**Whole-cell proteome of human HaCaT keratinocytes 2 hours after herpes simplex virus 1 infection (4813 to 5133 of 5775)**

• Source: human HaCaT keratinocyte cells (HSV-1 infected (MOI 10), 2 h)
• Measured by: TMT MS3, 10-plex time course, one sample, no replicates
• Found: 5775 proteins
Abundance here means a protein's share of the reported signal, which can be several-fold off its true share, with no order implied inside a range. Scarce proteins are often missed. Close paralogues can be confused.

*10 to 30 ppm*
Gene name	Accession
ABCC5	O15440
ABL1	P00519
ACAA2	P42765
ACAP3	Q96P50
ACOT8	O14734
ADO	Q96SZ5
AK6	Q9Y3D8
AKIRIN2	Q53H80
ALDH6A1	Q02252
ALKBH1	Q13686
ALMS1	Q8TCU4
AMFR	Q9UKV5
ANK2	Q01484
ANKZF1	Q9H8Y5
AP1G2	O75843
AP4E1	Q9UPM8
AP5M1	Q9H0R1
APP	P05067
ARB2A	Q8WUF8
ARHGEF28	Q8N1W1
ARID4A	P29374
ATF6	P18850
ATP8B1	O43520
ATRIP	Q8WXE1
ATXN7L3B	Q96GX2
BAG4	O95429
BAHD1	Q8TBE0
BCAS3	Q9H6U6
BCKDHB	P21953
BDH2	Q9BUT1
BORCS8	Q96FH0
BRCC3	P46736
BSDC1	Q9NW68
C1orf50	Q9BV19
C5orf22	Q49AR2
CALCOCO1	Q9P1Z2
CBLB	Q13191
CCP110	O43303
CD58	P19256
CDC25C	P30307
CDC26	Q8NHZ8
CDC42EP1	Q00587
CDK16	Q00536
CDR2L	Q86X02
CEP192	Q8TEP8
CEP89	Q96ST8
CES2	O00748
CHCHD4	Q8N4Q1
CHD7	Q9P2D1
CLASRP	Q8N2M8
CLN5	O75503
CMTR2	Q8IYT2
CNNM2	Q9H8M5
COA5	Q86WW8
COG8	Q96MW5
COMMD2	Q86X83
COPRS	Q9NQ92
COPS7A	Q9UBW8
COPS8	Q99627
CPS1	P31327
CSRP2	Q16527
CTDSPL2	Q05D32
CTNNBIP1	Q9NSA3
CYTH3	O43739
DCBLD2	Q96PD2
DDA1	Q9BW61
DDX52	Q9Y2R4
DESI1	Q6ICB0
DNAJC21	Q5F1R6
DOHH	Q9BU89
DROSHA	Q9NRR4
DSP	P15924
DUSP11	O75319
E2F4	Q16254
EFCAB7	A8K855
EIF1AD	Q8N9N8
EIF2AK1	Q9BQI3
EIF4EBP1	Q13541
ELAC1	Q9H777
ELAVL2	Q12926
ELMO2	Q96JJ3
EMB	Q6PCB8
ENDOG	Q14249
EPHX2	P34913
ERCC1	P07992
ESS2	Q96DF8
ETFDH	Q16134
ETNK1	Q9HBU6
EXOSC2	Q13868
EYA3	Q99504
FAAP100	Q0VG06
FAF2	Q96CS3
FBP2	O00757
FCF1	Q9Y324
FGD1	P98174
FIG4	Q92562
FILIP1L	Q4L180
FITM2	Q8N6M3
FOXJ2	Q9P0K8
FPGS	Q05932
FPGT	O14772
FRMD6	Q96NE9
FTSJ1	Q9UET6
FXN	Q16595
GEMIN7	Q9H840
GLB1	P16278
GMNN	O75496
GNG10	P50151
GNG12	Q9UBI6
GOLGA7	Q7Z5G4
GOLM2	Q6P4E1
GON4L	Q3T8J9
GPATCH11	Q8N954
GRAMD2B	Q96HH9
GRPEL2	Q8TAA5
GTF3A	Q92664
GTF3C6	Q969F1
GULP1	Q9UBP9
GZF1	Q9H116
H2AC21	Q8IUE6
H6PD	O95479
HDAC4	P56524
HEXIM1	O94992
HIKESHI	Q53FT3
HIRA	P54198
HOXC10	Q9NYD6
HPS5	Q9UPZ3
HS1BP3	Q53T59
IAH1	Q2TAA2
ICE1	Q9Y2F5
IFT46	Q9NQC8
IGFBP6	P24592
IKBKB	O14920
IL17RA	Q96F46
ING1	Q9UK53
INPP5B	P32019
IRGQ	Q8WZA9
ISG20L2	Q9H9L3
JADE2	Q9NQC1
JMY	Q8N9B5
JUND	P17535
KANK1	Q14678
KAT2A	Q92830
KCMF1	Q9P0J7
KLF3	P57682
KMT2C	Q8NEZ4
LCMT2	O60294
LIMK2	P53671
LMBRD2	Q68DH5
LPCAT4	Q643R3
LPIN3	Q9BQK8
LRCH1	Q9Y2L9
LRP1	Q07954
LRRC41	Q15345
LUC7L	Q9NQ29
LYPD3	O95274
MAB21L4	Q08AI8
MAGED1	Q9Y5V3
MAPK8IP3	Q9UPT6
MBD4	O95243
MED22	Q15528
MED30	Q96HR3
MET	P08581
METTL26	Q96S19
METTL5	Q9NRN9
MLF2	Q15773
MLYCD	O95822
MND1	Q9BWT6
MRPL23	Q16540
MRPS14	O60783
MTA3	Q9BTC8
MTF2	Q9Y483
MTFMT	Q96DP5
MTNAP1	Q9BSJ5
MUL1	Q969V5
MUS81	Q96NY9
MXRA5	Q9NR99
MXRA7	P84157
NCSTN	Q92542
NDUFA11	Q86Y39
NDUFA13	Q9P0J0
NDUFB8	O95169
NEPRO	Q6NW34
NFIA	Q12857
NHSL1	Q5SYE7
NIPSNAP3A	Q9UFN0
NOTCH2	Q04721
NR2F2	P24468
NTHL1	P78549
NUDT8	Q8WV74
ODR4	Q5SWX8
OSBPL5	Q9H0X9
OVCA2	Q8WZ82
PAK4	O96013
PANK2	Q9BZ23
PCBD1	P61457
PDCD6	O75340
PDE5A	O76074
PDE6D	O43924
PDSS2	Q86YH6
PEF1	Q9UBV8
PHF19	Q5T6S3
PHF8	Q9UPP1
PIK3C2B	O00750
PIK3CA	P42336
PISD	Q9UG56
PLCD3	Q8N3E9
PLEKHF1	Q96S99
POLG	P54098
PPP4R2	Q9NY27
PPRC1	Q5VV67
PRDM2	Q13029
PRKCD	Q05655
PROCR	Q9UNN8
PROSER2	Q86WR7
PRR11	Q96HE9
PSMB8	P28062
PSMC3IP	Q9P2W1
PTP4A2	Q12974
PTPRF	P10586
PTTG1IP	P53801
PYROXD1	Q8WU10
RAB33B	Q9H082
RAB3IP	Q96QF0
RAD51C	O43502
RAD54B	Q9Y620
RAF1	P04049
RANGRF	Q9HD47
RAPGEF1	Q13905
RFXAP	O00287
RGS10	O43665
RLIM	Q9NVW2
RMND5A	Q9H871
RNF220	Q5VTB9
RPP25L	Q8N5L8
RRAS	P10301
RWDD2B	P57060
RWDD3	Q9Y3V2
SDR16C5	Q8N3Y7
SEC22A	Q96IW7
SENP6	Q9GZR1
SERGEF	Q9UGK8
SETD7	Q8WTS6
SF3B4	Q15427
SGO2	Q562F6
SIK2	Q9H0K1
SKP2	Q13309
SLC1A3	P43003
SLC20A2	Q08357
SLC29A1	Q99808
SLC30A9	Q6PML9
SLC4A7	Q9Y6M7
SMG8	Q8ND04
SMTN	P53814
SMURF2	Q9HAU4
SMYD3	Q9H7B4
SNX18	Q96RF0
SP1	P08047
SPG21	Q9NZD8
SRA1	Q9HD15
SRBD1	Q8N5C6
STIM2	Q9P246
STXBP4	Q6ZWJ1
SYNJ2	O15056
TAB1	Q15750
TAF2	Q6P1X5
TAF4	O00268
TAF5L	O75529
TAF7	Q15545
TATDN3	Q17R31
TBCC	Q15814
TCEA2	Q15560
TCF3	P15923
TEX2	Q8IWB9
TFCP2	Q12800
TGFB1	P01137
THOC7	Q6I9Y2
TINF2	Q9BSI4
TM7SF3	Q9NS93
TMA7	Q9Y2S6
TMEM192	Q8IY95
TMEM237	Q96Q45
TNIP1	Q15025
TP53RK	Q96S44
TPRG1L	Q5T0D9
TRIM38	O00635
TRMT10A	Q8TBZ6
TTC14	Q96N46
TUBGCP5	Q96RT8
TUSC3	Q13454
TYW5	A2RUC4
UBAC2	Q8NBM4
UBE2F	Q969M7
UBE3C	Q15386
UBOX5	O94941
UPF3A	Q9H1J1
USP11	P51784
VCPKMT	Q9H867
VMA12	Q8N511
VMP1	Q96GC9
VPS13D	Q5THJ4
VPS52	Q8N1B4
VPS72	Q15906
VPS8	Q8N3P4
WDR41	Q9HAD4
WDR7	Q9Y4E6
WEE1	P30291
WRAP53	Q9BUR4
WWC1	Q8IX03
YEATS4	O95619
YIPF3	Q9GZM5
YRDC	Q86U90
ZDHHC13	Q8IUH4
ZDHHC20	Q5W0Z9
ZFPL1	O95159
ZFX	P17010
ZHX2	Q9Y6X8
ZNF280D	Q6N043
ZNF451	Q9Y4E5
ZNF687	Q8N1G0
ZNF800	Q2TB10